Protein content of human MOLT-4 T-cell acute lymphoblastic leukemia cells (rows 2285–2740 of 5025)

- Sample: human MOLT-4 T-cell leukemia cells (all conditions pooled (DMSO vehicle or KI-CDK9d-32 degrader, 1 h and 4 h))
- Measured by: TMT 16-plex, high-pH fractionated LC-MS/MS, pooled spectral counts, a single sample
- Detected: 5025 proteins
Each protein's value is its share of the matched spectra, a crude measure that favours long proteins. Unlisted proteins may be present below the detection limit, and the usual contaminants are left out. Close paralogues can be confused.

Gene	Description	Share (ppm)
PMM2	Phosphomannomutase 2	120
MSL1	Male-specific lethal 1 homolog	120
RBM15B	Putative RNA-binding protein 15B	120
CHTF18	Chromosome transmission fidelity protein 18 homolog	120
USP13	Ubiquitin carboxyl-terminal hydrolase 13	120
TAF4	Transcription initiation factor TFIID subunit 4	120
DAXX	Death domain-associated protein 6	120
NDUFA4	Cytochrome c oxidase subunit NDUFA4	120
DLGAP5	Disks large-associated protein 5	120
COPZ1	Coatomer subunit zeta-1	120
TMED2	Transmembrane emp24 domain-containing protein 2	120
ZNF143	Zinc finger protein 143	120
PDXP	Chronophin	120
FNTA	Protein farnesyltransferase/geranylgeranyltransferase type-1 subunit alpha	120
HMOX2	Heme oxygenase 2	120
CLTB	Clathrin light chain B	120
HEXIM1	Protein HEXIM1	120
LANCL1	Glutathione S-transferase LANCL1	120
DPY30	Protein dpy-30 homolog	120
UBQLN2	Ubiquilin-2	120
ILVBL	2-hydroxyacyl-CoA lyase 2	120
PIK3CG	Phosphatidylinositol 4,5-bisphosphate 3-kinase catalytic subunit gamma isoform	120
H1-3	Histone H1.3	120
ATP1A3	Sodium/potassium-transporting ATPase subunit alpha-3	120
CERT1	Ceramide transfer protein	120
AGO2	Protein argonaute-2	120
NDUFB8	NADH dehydrogenase [ubiquinone] 1 beta subcomplex subunit 8, mitochondrial	120
RPS26	Small ribosomal subunit protein eS26	120
LYRM7	Complex III assembly factor LYRM7	120
NUP43	Nucleoporin Nup43	120
RNF5	E3 ubiquitin-protein ligase RNF5	120
PEF1	Peflin	120
DHX34	Probable ATP-dependent RNA helicase DHX34	120
PTP4A2	Protein tyrosine phosphatase type IVA 2	120
SMARCD2	SWI/SNF-related matrix-associated actin-dependent regulator of chromatin subfamily D member 2	120
NDUFS5	NADH dehydrogenase [ubiquinone] iron-sulfur protein 5	120
HMCES	Abasic site processing protein HMCES	120
BDH1	D-beta-hydroxybutyrate dehydrogenase, mitochondrial	120
TMED9	Transmembrane emp24 domain-containing protein 9	120
IREB2	Iron-responsive element-binding protein 2	120
ABCC1	Multidrug resistance-associated protein 1	120
GTF2E2	Transcription initiation factor IIE subunit beta	120
MORF4L1	Mortality factor 4-like protein 1	120
CFDP1	Craniofacial development protein 1	120
GSTK1	Glutathione S-transferase kappa 1	120
THOC3	THO complex subunit 3	120
CASKIN2	Caskin-2	120
GPALPP1	GPALPP motifs-containing protein 1	120
SMYD5	Protein-lysine N-trimethyltransferase SMYD5	120
RABL6	Rab-like protein 6	120
DNAJC3	DnaJ homolog subfamily C member 3	120
RPP30	Ribonuclease P protein subunit p30	120
RAB8A	Ras-related protein Rab-8A	120
ARF5	ADP-ribosylation factor 5	120
TCF12	Transcription factor 12	120
WASHC5	WASH complex subunit 5	120
H1-4	Histone H1.4	110
FAU	Ubiquitin-like FUBI-ribosomal protein eS30 fusion protein	110
DNAJB6	DnaJ homolog subfamily B member 6	110
GMPR2	GMP reductase 2	110
NDUFS7	NADH dehydrogenase [ubiquinone] iron-sulfur protein 7, mitochondrial	110
UQCRH	Cytochrome b-c1 complex subunit 6, mitochondrial	110
BSG	Basigin	110
MED22	Mediator of RNA polymerase II transcription subunit 22	110
CHMP1B	Charged multivesicular body protein 1b	110
PPP1R14B	Protein phosphatase 1 regulatory subunit 14B	110
SLU7	Pre-mRNA-splicing factor SLU7	110
SF3B6	Splicing factor 3B subunit 6	110
ZNF428	Zinc finger protein 428	110
SFSWAP	Splicing factor, suppressor of white-apricot homolog	110
LRCH4	Leucine-rich repeat and calponin homology domain-containing protein 4	110
UCKL1	Uridine-cytidine kinase-like 1	110
SRC	Proto-oncogene tyrosine-protein kinase Src	110
NSD3	Histone-lysine N-methyltransferase NSD3	110
IKBKB	Inhibitor of nuclear factor kappa-B kinase subunit beta	110
GMPPB	Mannose-1-phosphate guanylyltransferase catalytic subunit beta	110
MRPS28	Small ribosomal subunit protein bS1m	110
DICER1	Endoribonuclease Dicer	110
CDC23	Cell division cycle protein 23 homolog	110
PIK3R4	Phosphoinositide 3-kinase regulatory subunit 4	110
HMMR	Hyaluronan mediated motility receptor	110
CUL5	Cullin-5	110
KNL1	Outer kinetochore KNL1 complex subunit KNL1	110
UTRN	Utrophin	110
MKI67	Proliferation marker protein Ki-67	110
IDE	Insulin-degrading enzyme	110
POLR2M	DNA-directed RNA polymerase II subunit GRINL1A	110
KBTBD11	Kelch repeat and BTB domain-containing protein 11	110
GOSR1	Golgi SNAP receptor complex member 1	110
DBT	Lipoamide acyltransferase component of branched-chain alpha-keto acid dehydrogenase complex, mitochondrial	110
TFCP2	Alpha-globin transcription factor CP2	110
KLC4	Kinesin light chain 4	110
ERLEC1	Endoplasmic reticulum lectin 1	110
UBASH3B	Ubiquitin-associated and SH3 domain-containing protein B	110
NDUFAF3	NADH dehydrogenase [ubiquinone] 1 alpha subcomplex assembly factor 3	110
NUDCD2	NudC domain-containing protein 2	110
NDUFA5	NADH dehydrogenase [ubiquinone] 1 alpha subcomplex subunit 5	110
GTF2F2	General transcription factor IIF subunit 2	110
HMGN1	Non-histone chromosomal protein HMG-14	110
PPP2R5C	Serine/threonine-protein phosphatase 2A 56 kDa regulatory subunit gamma isoform	110
NBDY	Negative regulator of P-body association	110
TSPAN7	Tetraspanin-7	110
ATP5MF	ATP synthase F(0) complex subunit f, mitochondrial	110
KAT6A	Histone acetyltransferase KAT6A	110
STK10	Serine/threonine-protein kinase 10	110
ZBTB11	Zinc finger and BTB domain-containing protein 11	110
SMG1	Serine/threonine-protein kinase SMG1	110
DLAT	Dihydrolipoyllysine-residue acetyltransferase component of pyruvate dehydrogenase complex, mitochondrial	110
EPHA3	Ephrin type-A receptor 3	110
ALDH7A1	Alpha-aminoadipic semialdehyde dehydrogenase	110
MNAT1	CDK-activating kinase assembly factor MAT1	110
SLC12A2	Solute carrier family 12 member 2	110
GEMIN4	Gem-associated protein 4	110
ASPH	Aspartyl/asparaginyl beta-hydroxylase	110
THOC5	THO complex subunit 5	110
ETFDH	Electron transfer flavoprotein-ubiquinone oxidoreductase, mitochondrial	110
FAM76B	Protein FAM76B	110
MARK2	Serine/threonine-protein kinase MARK2	110
CARM1	Histone-arginine methyltransferase CARM1	110
MAP7D3	MAP7 domain-containing protein 3	110
SIRT1	NAD-dependent protein deacetylase sirtuin-1	110
TGS1	Trimethylguanosine synthase	110
STXBP3	Syntaxin-binding protein 3	110
MRPL4	Large ribosomal subunit protein uL4m	110
YKT6	Synaptobrevin homolog YKT6	110
SH2D1A	SH2 domain-containing protein 1A	110
CPNE3	Copine-3	110
SH3BGRL	Adapter SH3BGRL	110
MTX2	Metaxin-2	110
CD3G	T-cell surface glycoprotein CD3 gamma chain	110
PPP3CB	Serine/threonine-protein phosphatase 2B catalytic subunit beta isoform	110
SNU13	NHP2-like protein 1	110
MLEC	Malectin	110
GGH	Gamma-glutamyl hydrolase	110
ZNF622	Cytoplasmic 60S subunit biogenesis factor ZNF622	110
PRXL2A	Peroxiredoxin-like 2A	110
RBM42	RNA-binding protein 42	110
HAUS4	HAUS augmin-like complex subunit 4	110
FANCD2	Fanconi anemia group D2 protein	110
HMG20A	High mobility group protein 20A	110
TMA7	Translation machinery-associated protein 7	110
MRPS23	Small ribosomal subunit protein mS23	110
AK6	Adenylate kinase isoenzyme 6	110
TAPBP	Tapasin	110
TMSB10	Thymosin beta-10	110
NUBP2	Cytosolic Fe-S cluster assembly factor NUBP2	110
RAD18	E3 ubiquitin-protein ligase RAD18	110
ATP13A1	Endoplasmic reticulum transmembrane helix translocase	110
CWC22	Pre-mRNA-splicing factor CWC22 homolog	110
ANKZF1	tRNA endonuclease ANKZF1	110
PTPN23	Tyrosine-protein phosphatase non-receptor type 23	110
SMG9	Nonsense-mediated mRNA decay factor SMG9	110
OGA	Protein O-GlcNAcase	110
USF2	Upstream stimulatory factor 2	110
C8orf33	UPF0488 protein C8orf33	110
ILK	Scaffold protein ILK	110
AP3D1	AP-3 complex subunit delta-1	110
YTHDF1	YTH domain-containing family protein 1	110
AP2A2	AP-2 complex subunit alpha-2	110
PPM1B	Protein phosphatase 1B	110
CC2D1B	Coiled-coil and C2 domain-containing protein 1B	110
IPO8	Importin-8	110
DPM1	Dolichol-phosphate mannosyltransferase subunit 1	110
GSTM3	Glutathione S-transferase Mu 3	110
PPIL2	RING-type E3 ubiquitin-protein ligase PPIL2	110
WRN	Bifunctional 3'-5' exonuclease/ATP-dependent helicase WRN	110
BUB1B	Mitotic checkpoint serine/threonine-protein kinase BUB1 beta	110
FAM91A1	Protein FAM91A1	110
ARMC8	Armadillo repeat-containing protein 8	110
DDX54	ATP-dependent RNA helicase DDX54	110
CACTIN	Splicing factor Cactin	110
TBRG4	FAST kinase domain-containing protein 4	110
DHX35	Probable ATP-dependent RNA helicase DHX35	110
ELP3	Elongator complex protein 3	110
MRM3	rRNA methyltransferase 3, mitochondrial	110
HDAC6	Protein deacetylase HDAC6	110
POLR1G	DNA-directed RNA polymerase I subunit RPA34	110
ETHE1	Persulfide dioxygenase ETHE1, mitochondrial	110
TTF2	Transcription termination factor 2	110
UIMC1	BRCA1-A complex subunit RAP80	110
MOB4	MOB-like protein phocein	110
TRAF3IP3	TRAF3-interacting JNK-activating modulator	110
LIMD1	LIM domain-containing protein 1	110
GRHPR	Glyoxylate reductase/hydroxypyruvate reductase	110
ENY2	Transcription and mRNA export factor ENY2	110
SDF2L1	Stromal cell-derived factor 2-like protein 1	110
L2HGDH	L-2-hydroxyglutarate dehydrogenase, mitochondrial	110
MRPS26	Small ribosomal subunit protein mS26	110
HAUS8	HAUS augmin-like complex subunit 8	110
TOE1	Target of EGR1 protein 1	110
UBL4A	Ubiquitin-like protein 4A	110
UBXN4	UBX domain-containing protein 4	110
LEO1	RNA polymerase-associated protein LEO1	110
PEX5L	PEX5-related protein	110
THOC7	THO complex subunit 7	110
GPATCH4	G patch domain-containing protein 4	110
TAF9	Transcription initiation factor TFIID subunit 9	110
MRPS22	Small ribosomal subunit protein mS22	110
PEX19	Peroxisomal biogenesis factor 19	110
POLR2I	DNA-directed RNA polymerase II subunit RPB9	110
GMEB2	Glucocorticoid modulatory element-binding protein 2	110
MTR	Methionine synthase	110
HERC5	E3 ISG15--protein ligase HERC5	99
SNRPC	U1 small nuclear ribonucleoprotein C	99
ZZEF1	Zinc finger ZZ-type and EF-hand domain-containing protein 1	99
SKIC2	Superkiller complex protein 2	99
TOP2A	DNA topoisomerase 2-alpha	99
BZW2	eIF5-mimic protein 1	99
RAC1	Ras-related C3 botulinum toxin substrate 1	99
HLA-C	HLA class I histocompatibility antigen, C alpha chain	99
DCTN6	Dynactin subunit 6	99
TIMM8A	Mitochondrial import inner membrane translocase subunit Tim8 A	99
TXNDC12	Thioredoxin domain-containing protein 12	99
PATL1	Protein PAT1 homolog 1	99
GET3	ATPase GET3	99
TAF1	Transcription initiation factor TFIID subunit 1	99
CD1B	T-cell surface glycoprotein CD1b	99
RIDA	2-iminobutanoate/2-iminopropanoate deaminase	99
NFYC	Nuclear transcription factor Y subunit gamma	99
LAGE3	EKC/KEOPS complex subunit LAGE3	99
SLC1A5	Neutral amino acid transporter B(0)	99
BCL7A	B-cell CLL/lymphoma 7 protein family member A	99
SHCBP1	SHC SH2 domain-binding protein 1	99
CNOT9	CCR4-NOT transcription complex subunit 9	99
PRKCQ	Protein kinase C theta type	99
PIP4K2A	Phosphatidylinositol 5-phosphate 4-kinase type-2 alpha	99
RPLP1	Large ribosomal subunit protein P1	99
GID8	Glucose-induced degradation protein 8 homolog	99
NAPG	Gamma-soluble NSF attachment protein	99
MACROD1	ADP-ribose glycohydrolase MACROD1	99
MGME1	Mitochondrial genome maintenance exonuclease 1	99
WAC	WW domain-containing adapter protein with coiled-coil	99
NUDT9	ADP-ribose pyrophosphatase, mitochondrial	99
MRPL13	Large ribosomal subunit protein uL13m	99
NLN	Neurolysin, mitochondrial	99
TMX1	Thioredoxin-related transmembrane protein 1	99
METTL14	N(6)-adenosine-methyltransferase non-catalytic subunit METTL14	99
REXO2	Oligoribonuclease, mitochondrial	99
PCYT1A	Choline-phosphate cytidylyltransferase A	99
ATG4B	Cysteine protease ATG4B	99
CHCHD2	Coiled-coil-helix-coiled-coil-helix domain-containing protein 2	99
RPS29	Small ribosomal subunit protein uS14	99
MTPN	Myotrophin	99
DDT	D-dopachrome decarboxylase	99
SPN	Leukosialin	99
SEPTIN11	Septin-11	99
KCNAB2	Voltage-gated potassium channel subunit beta-2	99
COG7	Conserved oligomeric Golgi complex subunit 7	99
H2AZ2	Histone H2A.V	99
TMEM109	Voltage-gated monoatomic cation channel TMEM109	99
SWAP70	Switch-associated protein 70	99
CWF19L2	CWF19-like protein 2	99
CALU	Calumenin	99
MCRIP1	Mapk-regulated corepressor-interacting protein 1	99
TXNRD2	Thioredoxin reductase 2, mitochondrial	99
PPP4C	Serine/threonine-protein phosphatase 4 catalytic subunit	99
CIZ1	Cip1-interacting zinc finger protein	99
HIP1R	Huntingtin-interacting protein 1-related protein	99
TMEM131L	Transmembrane protein 131-like	99
PDCD11	Protein RRP5 homolog	99
LLGL1	Lethal(2) giant larvae protein homolog 1	99
SETX	Probable helicase senataxin	99
ZC3HAV1L	Zinc finger CCCH-type antiviral protein 1-like	99
RASAL3	RAS protein activator like-3	99
CREBBP	CREB-binding protein	99
LTV1	Protein LTV1 homolog	99
INPP4A	Inositol polyphosphate-4-phosphatase type I A	99
RIOX1	Ribosomal oxygenase 1	99
RBCK1	RanBP-type and C3HC4-type zinc finger-containing protein 1	99
TNKS1BP1	182 kDa tankyrase-1-binding protein	99
WDR12	Ribosome biogenesis protein WDR12	99
DDX28	Probable ATP-dependent RNA helicase DDX28	99
SRP19	Signal recognition particle 19 kDa protein	99
RALA	Ras-related protein Ral-A	99
TOLLIP	Toll-interacting protein	99
NIFK	MKI67 FHA domain-interacting nucleolar phosphoprotein	99
PPIL3	Peptidyl-prolyl cis-trans isomerase-like 3	99
ASF1B	Histone chaperone ASF1B	99
CXXC1	CXXC-type zinc finger protein 1	99
VPS29	Vacuolar protein sorting-associated protein 29	99
TRAF6	TNF receptor-associated factor 6	99
CFAP20	Cilia- and flagella-associated protein 20	99
DDX52	Probable ATP-dependent RNA helicase DDX52	99
RCL1	RNA 3'-terminal phosphate cyclase-like protein	99
DNAJC17	DnaJ homolog subfamily C member 17	99
HDHD5	Haloacid dehalogenase-like hydrolase domain-containing 5	99
NDUFA6	NADH dehydrogenase [ubiquinone] 1 alpha subcomplex subunit 6	99
WDR77	Methylosome protein WDR77	99
GBP4	Guanylate-binding protein 4	99
NARS2	Asparaginyl-tRNA synthetase	99
GNPNAT1	Glucosamine 6-phosphate N-acetyltransferase	99
MSI2	RNA-binding protein Musashi homolog 2	99
SPC24	Kinetochore protein Spc24	99
CLASRP	CLK4-associating serine/arginine rich protein	99
LDB1	LIM domain-binding protein 1	99
RCN1	Reticulocalbin-1	99
QKI	KH domain-containing RNA-binding protein QKI	99
KANSL1	KAT8 regulatory NSL complex subunit 1	99
HAUS1	HAUS augmin-like complex subunit 1	99
FAM111A	Serine protease FAM111A	99
STX18	Syntaxin-18	99
PALS2	Protein PALS2	99
SLX9	Ribosome biogenesis protein SLX9 homolog	99
MED4	Mediator of RNA polymerase II transcription subunit 4	99
CBX8	Chromobox protein homolog 8	99
CAAP1	Caspase activity and apoptosis inhibitor 1	99
DSN1	Kinetochore-associated protein DSN1 homolog	99
DNTTIP1	Deoxynucleotidyltransferase terminal-interacting protein 1	99
WDR18	WD repeat-containing protein 18	99
MRI1	Methylthioribose-1-phosphate isomerase	99
RIOK1	Serine/threonine-protein kinase RIO1	99
ZMAT2	Zinc finger matrin-type protein 2	99
DLGAP4	Disks large-associated protein 4	99
NSMCE2	E3 SUMO-protein ligase NSE2	99
GTF3C2	General transcription factor 3C polypeptide 2	99
RDH11	Retinol dehydrogenase 11	99
METTL13	eEF1A lysine and N-terminal methyltransferase	99
NDUFAF2	NADH dehydrogenase [ubiquinone] 1 alpha subcomplex assembly factor 2	99
CKAP2L	Cytoskeleton-associated protein 2-like	99
METTL3	N(6)-adenosine-methyltransferase catalytic subunit METTL3	99
MAVS	Mitochondrial antiviral-signaling protein	99
TAB1	TGF-beta-activated kinase 1 and MAP3K7-binding protein 1	99
SURF2	Surfeit locus protein 2	99
FAT1	Protocadherin Fat 1	99
SEC63	Translocation protein SEC63 homolog	99
CAB39	Calcium-binding protein 39	99
VPS4A	Vacuolar protein sorting-associated protein 4A	99
NR2C2	Nuclear receptor subfamily 2 group C member 2	99
VPS36	Vacuolar protein-sorting-associated protein 36	99
EXOC5	Exocyst complex component 5	99
GAK	Cyclin-G-associated kinase	99
CCNT1	Cyclin-T1	99
CCDC22	Coiled-coil domain-containing protein 22	99
RNGTT	mRNA-capping enzyme	99
MFN2	Mitofusin-2	99
PECAM1	Platelet endothelial cell adhesion molecule	99
ERCC2	General transcription and DNA repair factor IIH helicase subunit XPD	99
AKT2	RAC-beta serine/threonine-protein kinase	99
RBM34	RNA-binding protein 34	99
TFAP4	Transcription factor AP-4	99
NELFB	Negative elongation factor B	99
SCRN1	Secernin-1	99
MED1	Mediator of RNA polymerase II transcription subunit 1	99
WASHC4	WASH complex subunit 4	99
CTU2	Cytoplasmic tRNA 2-thiolation protein 2	99
VPS53	Vacuolar protein sorting-associated protein 53 homolog	99
LIN54	Protein lin-54 homolog	99
ZFP1	Zinc finger protein 1 homolog	99
DARS2	Aspartate--tRNA ligase, mitochondrial	99
NOC4L	Nucleolar complex protein 4 homolog	99
CEP250	Centrosome-associated protein CEP250	99
CORO1B	Coronin-1B	99
CAMK2G	Calcium/calmodulin-dependent protein kinase type II subunit gamma	99
MRPL9	Large ribosomal subunit protein bL9m	99
HLA-A	HLA class I histocompatibility antigen, A alpha chain	99
XPOT	Exportin-T	99
ZNF217	Zinc finger protein 217	99
TIPRL	TIP41-like protein	99
PGRMC2	Membrane-associated progesterone receptor component 2	99
PTPN6	Tyrosine-protein phosphatase non-receptor type 6	99
PRKCI	Protein kinase C iota type	99
MRPL19	Large ribosomal subunit protein bL19m	99
SDCBP	Syntenin-1	99
FAM117B	Protein FAM117B	99
CXorf38	Uncharacterized protein CXorf38	99
TRBV20-1	T cell receptor beta variable 20-1	99
SUGP1	SURP and G-patch domain-containing protein 1	99
MCM3AP	Germinal-center associated nuclear protein	99
HAUS7	HAUS augmin-like complex subunit 7	90
DCAF5	DDB1- and CUL4-associated factor 5	90
NUF2	Kinetochore protein Nuf2	90
TMA16	Translation machinery-associated protein 16	90
COA7	Cytochrome c oxidase assembly factor 7	90
CCDC47	PAT complex subunit CCDC47	90
DDB2	DNA damage-binding protein 2	90
PNISR	Arginine/serine-rich protein PNISR	90
SRPRB	Signal recognition particle receptor subunit beta	90
RPUSD2	Pseudouridylate synthase RPUSD2	90
CLSPN	Claspin	90
SRA1	Steroid receptor RNA activator 1	90
BRD7	Bromodomain-containing protein 7	90
GPHN	Gephyrin	90
NDE1	Nuclear distribution protein nudE homolog 1	90
CCDC88C	Protein Daple	90
TCF20	Transcription factor 20	90
MBD1	Methyl-CpG-binding domain protein 1	90
CDYL	Chromodomain Y-like protein	90
LEMD3	Inner nuclear membrane protein Man1	90
USP16	Ubiquitin carboxyl-terminal hydrolase 16	90
DIS3L2	DIS3-like exonuclease 2	90
DDX55	ATP-dependent RNA helicase DDX55	90
AFG2B	ATPase family gene 2 protein homolog B	90
MED12	Mediator of RNA polymerase II transcription subunit 12	90
SPAG5	Sperm-associated antigen 5	90
ALDH4A1	Delta-1-pyrroline-5-carboxylate dehydrogenase, mitochondrial	90
EPS15	Epidermal growth factor receptor substrate 15	90
MECP2	Methyl-CpG-binding protein 2	90
CASP7	Caspase-7	90
GALK2	N-acetylgalactosamine kinase	90
KRR1	KRR1 small subunit processome component homolog	90
ABRAXAS2	BRISC complex subunit Abraxas 2	90
SETDB1	Histone-lysine N-methyltransferase SETDB1	90
PTPRK	Receptor-type tyrosine-protein phosphatase kappa	90
NOL9	Polynucleotide 5'-hydroxyl-kinase NOL9	90
OBI1	ORC ubiquitin ligase 1	90
RNF169	E3 ubiquitin-protein ligase RNF169	90
ZMYND8	MYND-type zinc finger-containing chromatin reader ZMYND8	90
CTDP1	RNA polymerase II subunit A C-terminal domain phosphatase	90
MAD1L1	Mitotic spindle assembly checkpoint protein MAD1	90
GNB1L	Guanine nucleotide-binding protein subunit beta-like protein 1	90
ERCC6L	DNA excision repair protein ERCC-6-like	90
PAAF1	Proteasomal ATPase-associated factor 1	90
CDK5RAP2	CDK5 regulatory subunit-associated protein 2	90
NFRKB	Nuclear factor related to kappa-B-binding protein	90
RDX	Radixin	90
SHPRH	E3 ubiquitin-protein ligase SHPRH	90
ARF6	ADP-ribosylation factor 6	90
GLRX5	Glutaredoxin-related protein 5, mitochondrial	90
DDX3Y	ATP-dependent RNA helicase DDX3Y	90
TIAL1	Nucleolysin TIAR	90
MAP2K1	Dual specificity mitogen-activated protein kinase kinase 1	90
NCSTN	Nicastrin	90
GMFB	Glia maturation factor beta	90
NDUFB4	NADH dehydrogenase [ubiquinone] 1 beta subcomplex subunit 4	90
PYCR1	Pyrroline-5-carboxylate reductase 1, mitochondrial	90
C11orf98	Uncharacterized protein C11orf98	90
DVL2	Segment polarity protein dishevelled homolog DVL-2	90
SCAMP1	Secretory carrier-associated membrane protein 1	90
SPTLC1	Serine palmitoyltransferase 1	90
SAP30	Histone deacetylase complex subunit SAP30	90
KATNA1	Katanin p60 ATPase-containing subunit A1	90
SPIN1	Spindlin-1	90
PRCC	Proline-rich protein PRCC	90
CMSS1	Protein CMSS1	90
DHRS4	Dehydrogenase/reductase SDR family member 4	90
NTMT1	N-terminal Xaa-Pro-Lys N-methyltransferase 1	90
MEAF6	Chromatin modification-related protein MEAF6	90
UTP3	Something about silencing protein 10	90
SIRT5	NAD-dependent protein deacylase sirtuin-5, mitochondrial	90
COMMD3	COMM domain-containing protein 3	90
ZNHIT2	Zinc finger HIT domain-containing protein 2	90
LNPEP	Leucyl-cystinyl aminopeptidase	90
HSD17B12	Very-long-chain 3-oxoacyl-CoA reductase	90
S100A11	Protein S100-A11	90
EXOSC1	Exosome complex component CSL4	90
CYB5R3	NADH-cytochrome b5 reductase 3	90
PPP1CB	Serine/threonine-protein phosphatase PP1-beta catalytic subunit	90
UHRF2	E3 ubiquitin-protein ligase UHRF2	90
MAPKAPK3	MAP kinase-activated protein kinase 3	90
HAX1	HCLS1-associated protein X-1	90
NUP42	Nucleoporin NUP42	90
TNFAIP8	Tumor necrosis factor alpha-induced protein 8	90
ATF2	Cyclic AMP-dependent transcription factor ATF-2	90
FKBP2	Peptidyl-prolyl cis-trans isomerase FKBP2	90
GCLM	Glutamate--cysteine ligase regulatory subunit	90
EXOSC9	Exosome complex component RRP45	90